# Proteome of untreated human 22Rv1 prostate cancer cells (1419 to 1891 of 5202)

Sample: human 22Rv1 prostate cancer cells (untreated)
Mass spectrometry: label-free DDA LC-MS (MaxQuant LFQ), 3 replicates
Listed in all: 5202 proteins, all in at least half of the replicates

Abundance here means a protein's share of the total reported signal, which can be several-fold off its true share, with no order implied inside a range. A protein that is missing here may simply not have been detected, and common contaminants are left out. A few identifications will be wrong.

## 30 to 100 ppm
gene,name
AACS,Acetoacetyl-CoA synthetase
ABCF1,ATP-binding cassette sub-family F member 1
ABCF2,ATP-binding cassette sub-family F member 2
ABCF3,ATP-binding cassette sub-family F member 3
ABI1,Abl interactor 1
ACADSB,"Short/branched chain specific acyl-CoA dehydrogenase, mitochondrial"
ACBD5,Acyl-CoA-binding domain-containing protein 5
ACOT1,Acyl-coenzyme A thioesterase 1
ACOT13,Acyl-coenzyme A thioesterase 13
ACP1,Low molecular weight phosphotyrosine protein phosphatase
ACTBL2,Beta-actin-like protein 2
ADNP,Activity-dependent neuroprotector homeobox protein
ADRM1,Proteasomal ubiquitin receptor ADRM1
AFDN,Afadin
AGL,Glycogen debranching enzyme
AHCTF1,Protein ELYS
AIMP2,Aminoacyl tRNA synthase complex-interacting multifunctional protein 2
AKAP12,A-kinase anchor protein 12
AKR1C2,Aldo-keto reductase family 1 member C2
ANK3,Ankyrin-3
AP1M1,AP-1 complex subunit mu-1
APMAP,Adipocyte plasma membrane-associated protein
APPL1,DCC-interacting protein 13-alpha
ARFGEF1,Brefeldin A-inhibited guanine nucleotide-exchange protein 1
ARFGEF3,Brefeldin A-inhibited guanine nucleotide-exchange protein 3
ARHGEF16,Rho guanine nucleotide exchange factor 16
ARL3,ADP-ribosylation factor-like protein 3
ASAH1,Acid ceramidase
ASMTL,Probable bifunctional dTTP/UTP pyrophosphatase/methyltransferase protein
ASPH,Aspartyl/asparaginyl beta-hydroxylase
ATP5ME,"ATP synthase F(0) complex subunit e, mitochondrial"
ATP5MJ,"ATP synthase F(0) complex subunit j, mitochondrial"
ATP5MK,"ATP synthase F(0) complex subunit k, mitochondrial"
ATP5PF,"ATP synthase peripheral stalk subunit F6, mitochondrial"
ATP6V0D1,V-type proton ATPase subunit d 1
ATPAF1,ATP synthase mitochondrial F1 complex assembly factor 1
ATXN2,Ataxin-2
BAG3,BAG family molecular chaperone regulator 3
BAX,Apoptosis regulator BAX
BCAS2,Pre-mRNA-splicing factor SPF27
BCCIP,BRCA2 and CDKN1A-interacting protein
BMS1,Ribosome biogenesis protein BMS1 homolog
BPHL,Serine hydrolase BPHL
BRD4,Bromodomain-containing protein 4
BRI3BP,BRI3-binding protein
BSG,Basigin
BTF3,Transcription factor BTF3
BYSL,Bystin
BZW1,eIF5-mimic protein 2
CAB39,Calcium-binding protein 39
CAPRIN1,Caprin-1
CARM1,Histone-arginine methyltransferase CARM1
CARS2,"Probable cysteine--tRNA ligase, mitochondrial"
CCDC6,Coiled-coil domain-containing protein 6
CDC42,Cell division control protein 42 homolog
CDC73,Parafibromin
CDH1,Cadherin-1
CDK11B/CDK11A,Cyclin-dependent kinase 11B
CDK4,Cyclin-dependent kinase 4
CDK5,Cyclin-dependent kinase 5
CDK5RAP3,CDK5 regulatory subunit-associated protein 3
CEBPZ,CCAAT/enhancer-binding protein zeta
CENPK,Centromere protein K
CERS2,Ceramide synthase 2
CHAMP1,Chromosome alignment-maintaining phosphoprotein 1
CHDH,"Choline dehydrogenase, mitochondrial"
CHMP2A,Charged multivesicular body protein 2a
CHMP4B,Charged multivesicular body protein 4b
CHORDC1,Cysteine and histidine-rich domain-containing protein 1
CLGN,Calmegin
CLTB,Clathrin light chain B
CLUH,Clustered mitochondria protein homolog
CMAS,N-acylneuraminate cytidylyltransferase
CNBP,CCHC-type zinc finger nucleic acid binding protein
CNP,"2',3'-cyclic-nucleotide 3'-phosphodiesterase"
COLGALT1,Procollagen galactosyltransferase 1
COPS5,COP9 signalosome complex subunit 5
COPS7B,COP9 signalosome complex subunit 7b
COPZ1,Coatomer subunit zeta-1
COQ5,"2-methoxy-6-polyprenyl-1,4-benzoquinol methylase, mitochondrial"
COQ6,"Ubiquinone biosynthesis monooxygenase COQ6, mitochondrial"
COX20,"Cytochrome c oxidase assembly protein COX20, mitochondrial"
COX7A2,"Cytochrome c oxidase subunit 7A2, mitochondrial"
CPSF1,Cleavage and polyadenylation specificity factor subunit 1
CPSF2,Cleavage and polyadenylation specificity factor subunit 2
CRAT,Carnitine O-acetyltransferase
CRNKL1,Crooked neck-like protein 1
CROCC,Rootletin
CSNK2B,Casein kinase II subunit beta
CSRP1,Cysteine and glycine-rich protein 1
CSTF3,Cleavage stimulation factor subunit 3
CTBP1,C-terminal-binding protein 1
CTNNBL1,Beta-catenin-like protein 1
CTR9,RNA polymerase-associated protein CTR9 homolog
CUL4A,Cullin-4A
CUTA,Protein CutA
DAD1,Dolichyl-diphosphooligosaccharide--protein glycosyltransferase subunit DAD1
DCP1A,mRNA-decapping enzyme 1A
DDRGK1,DDRGK domain-containing protein 1
DDX24,ATP-dependent RNA helicase DDX24
DDX39A,ATP-dependent RNA helicase DDX39A
DDX47,Probable ATP-dependent RNA helicase DDX47
DDX50,ATP-dependent RNA helicase DDX50
DHRS7,Dehydrogenase/reductase SDR family member 7
DHRS7B,Dehydrogenase/reductase SDR family member 7B
DHTKD1,2-oxoadipate dehydrogenase complex component E1
DIDO1,Death-inducer obliterator 1
DIP2B,Disco-interacting protein 2 homolog B
DNAJA2,DnaJ homolog subfamily A member 2
DNAJA3,"DnaJ homolog subfamily A member 3, mitochondrial"
DNAJB1,DnaJ homolog subfamily B member 1
DNAJC3,DnaJ homolog subfamily C member 3
DNAJC5,DnaJ homolog subfamily C member 5
DOCK7,Dedicator of cytokinesis protein 7
DPP4,Dipeptidyl peptidase 4
DRG1,Developmentally-regulated GTP-binding protein 1
DSG2,Desmoglein-2
DTD1,D-aminoacyl-tRNA deacylase 1
DYNLRB1/DYNLRB2,Dynein light chain roadblock-type 1
EBNA1BP2,Probable rRNA-processing protein EBP2
EDF1,Endothelial differentiation-related factor 1
EFHD2,EF-hand domain-containing protein D2
EIF1,Eukaryotic translation initiation factor 1
EIF1AX,"Eukaryotic translation initiation factor 1A, X-chromosomal"
EIF2B1,Translation initiation factor eIF2B subunit alpha
EIF2B4,Translation initiation factor eIF2B subunit delta
EIF3J,Eukaryotic translation initiation factor 3 subunit J
EIF3K,Eukaryotic translation initiation factor 3 subunit K
EIF4E2,Eukaryotic translation initiation factor 4E type 2
EIF5,Eukaryotic translation initiation factor 5
ELAC2,Zinc phosphodiesterase ELAC protein 2
ELMOD2,ELMO domain-containing protein 2
ELOC,Elongin-C
ENOPH1,Enolase-phosphatase E1
EPS8L2,Epidermal growth factor receptor kinase substrate 8-like protein 2
ERMP1,Endoplasmic reticulum metallopeptidase 1
ERO1A,ERO1-like protein alpha
EXOC4,Exocyst complex component 4
EXOSC10,Exosome complex component 10
FABP5,Fatty acid-binding protein 5
FAM111B,Serine protease FAM111B
FBLL1,RNA 2'-O-methyltransferase FBLL1
FIP1L1,Pre-mRNA 3'-end-processing factor FIP1
FKBP2,Peptidyl-prolyl cis-trans isomerase FKBP2
FLYWCH2,FLYWCH family member 2
FTL,Ferritin light chain
GALK1,Galactokinase
GAR1,H/ACA ribonucleoprotein complex subunit 1
GATAD2B,Transcriptional repressor p66-beta
GBA1,Lysosomal acid glucosylceramidase
GBF1,Golgi-specific brefeldin A-resistance guanine nucleotide exchange factor 1
GCLC,Glutamate--cysteine ligase catalytic subunit
GEMIN5,Gem-associated protein 5
GFM2,"Ribosome-releasing factor 2, mitochondrial"
GHITM,Growth hormone-inducible transmembrane protein
GIGYF2,GRB10-interacting GYF protein 2
GIT1,ARF GTPase-activating protein GIT1
GLB1,Beta-galactosidase
GLG1,Golgi apparatus protein 1
GLYR1,Cytokine-like nuclear factor N-PAC
GMFB,Glia maturation factor beta
GNA11,Guanine nucleotide-binding protein subunit alpha-11
GNPDA1,Glucosamine-6-phosphate deaminase 1
GPD2,"Glycerol-3-phosphate dehydrogenase, mitochondrial"
GPKOW,G-patch domain and KOW motifs-containing protein
GRB2,Growth factor receptor-bound protein 2
GRIPAP1,GRIP1-associated protein 1
GRSF1,G-rich sequence factor 1
GTF2F2,General transcription factor IIF subunit 2
GTF3C4,General transcription factor 3C polypeptide 4
GUK1,Guanylate kinase
GYG1,Glycogenin-1
H2AC6/H2AC25/H2AC4,Histone H2A type 1-C
HAGH,"Hydroxyacylglutathione hydrolase, mitochondrial"
HDHD3,Haloacid dehalogenase-like hydrolase domain-containing protein 3
HLTF,Helicase-like transcription factor
HMBS,Porphobilinogen deaminase
HNRNPH2,Heterogeneous nuclear ribonucleoprotein H2
HPGD,15-hydroxyprostaglandin dehydrogenase [NAD(+)]
HSD17B11,Estradiol 17-beta-dehydrogenase 11
HSD17B8,(3R)-3-hydroxyacyl-CoA dehydrogenase
HSPA4L,Heat shock 70 kDa protein 4L
IDI1,Isopentenyl-diphosphate Delta-isomerase 1
IGF2R,Cation-independent mannose-6-phosphate receptor
IK,Protein Red
INTS1,Integrator complex subunit 1
INTS3,Integrator complex subunit 3
IPO4,Importin-4
ISOC2,Isochorismatase domain-containing protein 2
ITGB1,Integrin beta-1
ITPA,Inosine triphosphate pyrophosphatase
JPT2,Jupiter microtubule associated homolog 2
KDM1A,Lysine-specific histone demethylase 1A
KIF1C,Kinesin-like protein KIF1C
KIF21A,Kinesin-like protein KIF21A
KPNA4,Importin subunit alpha-3
KRR1,KRR1 small subunit processome component homolog
L1RE1,LINE-1 retrotransposable element ORF1 protein
L2HGDH,"L-2-hydroxyglutarate dehydrogenase, mitochondrial"
LAD1,Ladinin-1
LANCL1,Glutathione S-transferase LANCL1
LARP7,La-related protein 7
LAS1L,Ribosomal biogenesis protein LAS1L
LIN7A,Protein lin-7 homolog A
LLGL2,LLGL scribble cell polarity complex component 2
LPP,Lipoma-preferred partner
LSM3,U6 snRNA-associated Sm-like protein LSm3
LSM6,U6 snRNA-associated Sm-like protein LSm6
LSM8,U6 snRNA-associated Sm-like protein LSm8
LYAR,Cell growth-regulating nucleolar protein
LYPLAL1,Lysophospholipase-like protein 1
MAGT1,Dolichyl-diphosphooligosaccharide--protein glycosyltransferase subunit MAGT1
MAOB,Amine oxidase [flavin-containing] B
MAP1S,Microtubule-associated protein 1S
MAP2K1,Dual specificity mitogen-activated protein kinase kinase 1
MBNL1,Muscleblind-like protein 1
MCTS1,Malignant T-cell-amplified sequence 1
MEPCE,7SK snRNA methylphosphate capping enzyme
METAP1,Methionine aminopeptidase 1
MIA2,Melanoma inhibitory activity protein 2
MIX23,Protein MIX23
MOB1A/MOB1B,MOB kinase activator 1A
MPDU1,Mannose-P-dolichol utilization defect 1 protein
MPST,3-mercaptopyruvate sulfurtransferase
MRPL11,Large ribosomal subunit protein uL11m
MRPL16,Large ribosomal subunit protein uL16m
MRPL17,Large ribosomal subunit protein bL17m
MRPL19,Large ribosomal subunit protein bL19m
MRPL24,Large ribosomal subunit protein uL24m
MRPL3,Large ribosomal subunit protein uL3m
MRPL37,Large ribosomal subunit protein mL37
MRPL38,Large ribosomal subunit protein mL38
MRPL39,Large ribosomal subunit protein mL39
MRPL44,Large ribosomal subunit protein mL44
MRPL46,Large ribosomal subunit protein mL46
MRPL47,Large ribosomal subunit protein uL29m
MRPL49,Large ribosomal subunit protein mL49
MRPS23,Small ribosomal subunit protein mS23
MRPS34,Small ribosomal subunit protein mS34
MRPS35,Small ribosomal subunit protein mS35
MRPS7,Small ribosomal subunit protein uS7m
MRPS9,Small ribosomal subunit protein uS9m
MTARC1,Mitochondrial amidoxime-reducing component 1
MTPN,Myotrophin
MYO18A,Unconventional myosin-XVIIIa
NAA10,N-alpha-acetyltransferase 10
NAA25,"N-alpha-acetyltransferase 25, NatB auxiliary subunit"
NAA50,N-alpha-acetyltransferase 50
NAGK,N-acetyl-D-glucosamine kinase
NCAPG,Condensin complex subunit 3
NDUFA4,Cytochrome c oxidase subunit NDUFA4
NDUFC2/NDUFC2-KCTD14,NADH dehydrogenase [ubiquinone] 1 subunit C2
NDUFS7,"NADH dehydrogenase [ubiquinone] iron-sulfur protein 7, mitochondrial"
NDUFS8,"NADH dehydrogenase [ubiquinone] iron-sulfur protein 8, mitochondrial"
NDUFV2,"NADH dehydrogenase [ubiquinone] flavoprotein 2, mitochondrial"
NEDD8-MDP1,Magnesium-dependent phosphatase 1
NELFB,Negative elongation factor B
NFS1,Cysteine desulfurase
NIBAN2,Protein Niban 2
NMT1,Glycylpeptide N-tetradecanoyltransferase 1
NOP9,Nucleolar protein 9
NQO2,Ribosyldihydronicotinamide dehydrogenase [quinone]
NRDC,Nardilysin
NSDHL,"Sterol-4-alpha-carboxylate 3-dehydrogenase, decarboxylating"
NT5C,"5'(3')-deoxyribonucleotidase, cytosolic type"
NTPCR,Cancer-related nucleoside-triphosphatase
NUDCD1,NudC domain-containing protein 1
NUDT5,ADP-sugar pyrophosphatase
NUP107,Nuclear pore complex protein Nup107
NUP160,Nuclear pore complex protein Nup160
NUP214,Nuclear pore complex protein Nup214
NUP54,Nucleoporin p54
NUP62,Nuclear pore glycoprotein p62
NXF1,Nuclear RNA export factor 1
OCIAD1,OCIA domain-containing protein 1
ODR4,Protein odr-4 homolog
OGA,Protein O-GlcNAcase
OGFR,Opioid growth factor receptor
OPA1,"Dynamin-like GTPase OPA1, mitochondrial"
PACSIN2,Protein kinase C and casein kinase substrate in neurons protein 2
PAF1,RNA polymerase II-associated factor 1 homolog
PAFAH1B1,Platelet-activating factor acetylhydrolase IB subunit beta
PAK4,Serine/threonine-protein kinase PAK 4
PAPOLA,Poly(A) polymerase alpha
PARVA,Alpha-parvin
PATL1,Protein PAT1 homolog 1
PAXX,Protein PAXX
PBDC1,Protein PBDC1
PDCD10,Programmed cell death protein 10
PDHX,"Pyruvate dehydrogenase protein X component, mitochondrial"
PDXDC1,Pyridoxal-dependent decarboxylase domain-containing protein 1
PDXK,Pyridoxal kinase
PEPD,Xaa-Pro dipeptidase
PES1,Pescadillo homolog
PEX11B,Peroxisomal membrane protein 11B
PFDN5,Prefoldin subunit 5
PFKP,"ATP-dependent 6-phosphofructokinase, platelet type"
PFN2,Profilin-2
PICALM,Phosphatidylinositol-binding clathrin assembly protein
PIGT,GPI-anchor transamidase component PIGT
PIN1,Peptidyl-prolyl cis-trans isomerase NIMA-interacting 1
PIP4K2C,Phosphatidylinositol 5-phosphate 4-kinase type-2 gamma
PLAA,Phospholipase A-2-activating protein
PLBD2,Putative phospholipase B-like 2
PLCB3,"1-phosphatidylinositol 4,5-bisphosphate phosphodiesterase beta-3"
PLCH1,"1-phosphatidylinositol 4,5-bisphosphate phosphodiesterase eta-1"
PLEKHA6,Pleckstrin homology domain-containing family A member 6
PLRG1,Pleiotropic regulator 1
PLXNB2,Plexin-B2
POGZ,Pogo transposable element with ZNF domain
POLD1,DNA polymerase delta catalytic subunit
POLDIP2,Polymerase delta-interacting protein 2
POLDIP3,Polymerase delta-interacting protein 3
POLR1A,DNA-directed RNA polymerase I subunit RPA1
POLR1C,DNA-directed RNA polymerases I and III subunit RPAC1
PON1,Serum paraoxonase/arylesterase 1
POP1,Ribonucleases P/MRP protein subunit POP1
PPCS,Phosphopantothenate--cysteine ligase
PPIF,"Peptidyl-prolyl cis-trans isomerase F, mitochondrial"
PPIH,Peptidyl-prolyl cis-trans isomerase H
PPME1,Protein phosphatase methylesterase 1
PPP1CB,Serine/threonine-protein phosphatase PP1-beta catalytic subunit
PPP1CC,Serine/threonine-protein phosphatase PP1-gamma catalytic subunit
PPP1R12A,Protein phosphatase 1 regulatory subunit 12A
PPP2R5D,Serine/threonine-protein phosphatase 2A 56 kDa regulatory subunit delta isoform
PRKAA1,5'-AMP-activated protein kinase catalytic subunit alpha-1
PRKAR1A,cAMP-dependent protein kinase type I-alpha regulatory subunit
PRKCD,Protein kinase C delta type
PRPF3,U4/U6 small nuclear ribonucleoprotein Prp3
PRPF40A,Pre-mRNA-processing factor 40 homolog A
PRPSAP1,Phosphoribosyl pyrophosphate synthase-associated protein 1
PRRC1,Protein PRRC1
PRRC2A,Protein PRRC2A
PSMB7,Proteasome subunit beta type-7
PSMG1,Proteasome assembly chaperone 1
PTPN1,Tyrosine-protein phosphatase non-receptor type 1
PUM3,Pumilio homolog 3
PURB,Transcriptional regulator protein Pur-beta
PUS1,Pseudouridylate synthase 1 homolog
PWP2,Periodic tryptophan protein 2 homolog
PYGL,"Glycogen phosphorylase, liver form"
QNG1,Queuosine 5'-phosphate N-glycosylase/hydrolase
RAB18,Ras-related protein Rab-18
RAD21,Double-strand-break repair protein rad21 homolog
RALB,Ras-related protein Ral-B
RANBP3,Ran-binding protein 3
RAP1GDS1,Rap1 GTPase-GDP dissociation stimulator 1
RAVER1,Ribonucleoprotein PTB-binding 1
RBL1,Retinoblastoma-like protein 1
RBM10,RNA-binding protein 10
RBM15,RNA-binding protein 15
RBM17,Splicing factor 45
RBM27,RNA-binding protein 27
RBM47,RNA-binding protein 47
RCN2,Reticulocalbin-2
RER1,Protein RER1
RFC3,Replication factor C subunit 3
RHOT2,Mitochondrial Rho GTPase 2
RING1,E3 ubiquitin-protein ligase RING1
RMDN1,Regulator of microtubule dynamics protein 1
RNF40,E3 ubiquitin-protein ligase BRE1B
RNPS1,RNA-binding protein with serine-rich domain 1
ROCK2,Rho-associated protein kinase 2
RPA2,Replication protein A 32 kDa subunit
RPA3,Replication protein A 14 kDa subunit
RPL37A,Large ribosomal subunit protein eL43
RPRD1A,Regulation of nuclear pre-mRNA domain-containing protein 1A
RPS21,Small ribosomal subunit protein eS21
RPS29,Small ribosomal subunit protein uS14
RPS4Y1,"Small ribosomal subunit protein eS4, Y isoform 1"
RPS6KA1,Ribosomal protein S6 kinase alpha-1
RPS6KA3,Ribosomal protein S6 kinase alpha-3
RRP9,U3 small nucleolar RNA-interacting protein 2
RTF1,RNA polymerase-associated protein RTF1 homolog
RTN3,Reticulon-3
SCO2,"Protein SCO2 homolog, mitochondrial"
SDF2L1,Stromal cell-derived factor 2-like protein 1
SDF4,45 kDa calcium-binding protein
SEC11A,Signal peptidase complex catalytic subunit SEC11A
SEC13,Protein SEC13 homolog
SEC23IP,SEC23-interacting protein
SEC24B,Protein transport protein Sec24B
SEC61B,Protein transport protein Sec61 subunit beta
SEL1L,Protein sel-1 homolog 1
SEPHS1,"Selenide, water dikinase 1"
SEPTIN8,Septin-8
SF3B4,Splicing factor 3B subunit 4
SF3B6,Splicing factor 3B subunit 6
SFXN3,Sideroflexin-3
SGPL1,Sphingosine-1-phosphate lyase 1
SGTA,Small glutamine-rich tetratricopeptide repeat-containing protein alpha
SIGMAR1,Sigma non-opioid intracellular receptor 1
SIN3A,Paired amphipathic helix protein Sin3a
SLC25A24,Mitochondrial adenyl nucleotide antiporter SLC25A24
SLK,STE20-like serine/threonine-protein kinase
SLTM,SAFB-like transcription modulator
SMARCD2,SWI/SNF-related matrix-associated actin-dependent regulator of chromatin subfamily D member 2
SNCG,Gamma-synuclein
SNRPG/SNRPGP15,Small nuclear ribonucleoprotein G
SNX3,Sorting nexin-3
SPCS1,Signal peptidase complex subunit 1
SPCS3,Signal peptidase complex subunit 3
SPRYD4,SPRY domain-containing protein 4
SRPRB,Signal recognition particle receptor subunit beta
SRRM1,Serine/arginine repetitive matrix protein 1
STAG2,Cohesin subunit SA-2
STEAP1,STEAP1 protein
STEAP2,Metalloreductase STEAP2
STK39,STE20/SPS1-related proline-alanine-rich protein kinase
STRBP,Spermatid perinuclear RNA-binding protein
SUGT1,Protein SGT1 homolog
SUMO1,Small ubiquitin-related modifier 1
SUPT5H,Transcription elongation factor SPT5
SUPT6H,Transcription elongation factor SPT6
SUPV3L1,"ATP-dependent RNA helicase SUPV3L1, mitochondrial"
SURF4,Surfeit locus protein 4
TBC1D15,TBC1 domain family member 15
TBL3,Transducin beta-like protein 3
TBRG4,FAST kinase domain-containing protein 4
TEX10,Testis-expressed protein 10
THEM6,Protein THEM6
THOC2,THO complex subunit 2
THOP1,Thimet oligopeptidase
TIMM13,Mitochondrial import inner membrane translocase subunit Tim13
TM9SF3,Transmembrane 9 superfamily member 3
TMED2,Transmembrane emp24 domain-containing protein 2
TMED7,Transmembrane emp24 domain-containing protein 7
TMOD3,Tropomodulin-3
TMX3,Protein disulfide-isomerase TMX3
TNPO3,Transportin-3
TOP2A,DNA topoisomerase 2-alpha
TOR1AIP1,Torsin-1A-interacting protein 1
TP53BP1,TP53-binding protein 1
TPP1,Tripeptidyl-peptidase 1
TPX2,Targeting protein for Xklp2
TRA2A,Transformer-2 protein homolog alpha
TRIP13,Pachytene checkpoint protein 2 homolog
TRIR,Telomerase RNA component interacting RNase
TRMT6,tRNA (adenine(58)-N(1))-methyltransferase non-catalytic subunit TRM6
TRNT1,"CCA tRNA nucleotidyltransferase 1, mitochondrial"
TST,Thiosulfate sulfurtransferase
TTN,Titin
TUBA1A,Tubulin alpha-1A chain
TUBA4A,Tubulin alpha-4A chain
TUBB2B,Tubulin beta-2B chain
TUBGCP2,Gamma-tubulin complex component 2
TWF2,Twinfilin-2
U2AF1,Splicing factor U2AF 35 kDa subunit
UBA5,Ubiquitin-like modifier-activating enzyme 5
UBE2D2,Ubiquitin-conjugating enzyme E2 D2
UBE3C,Ubiquitin-protein ligase E3C
UBXN1,UBX domain-containing protein 1
UFD1,Ubiquitin recognition factor in ER-associated degradation protein 1
UNC119B,Protein unc-119 homolog B
UQCRQ,Cytochrome b-c1 complex subunit 8
USP10,Ubiquitin carboxyl-terminal hydrolase 10
USP15,Ubiquitin carboxyl-terminal hydrolase 15
USP39,Ubiquitin carboxyl-terminal hydrolase 39
UTP18,U3 small nucleolar RNA-associated protein 18 homolog
VWA8,von Willebrand factor A domain-containing protein 8
WBP11,WW domain-binding protein 11
WDHD1,WD repeat and HMG-box DNA-binding protein 1
WDR18,WD repeat-containing protein 18
WDR82,WD repeat-containing protein 82
XPO5,Exportin-5
YBX3,Y-box-binding protein 3
YKT6,Synaptobrevin homolog YKT6
YTHDF2,YTH domain-containing family protein 2
ZC3H14,Zinc finger CCCH domain-containing protein 14
ZC3HAV1,Zinc finger CCCH-type antiviral protein 1
ZEB1,Zinc finger E-box-binding homeobox 1
ZNF326,DBIRD complex subunit ZNF326
ZNF638,Zinc finger protein 638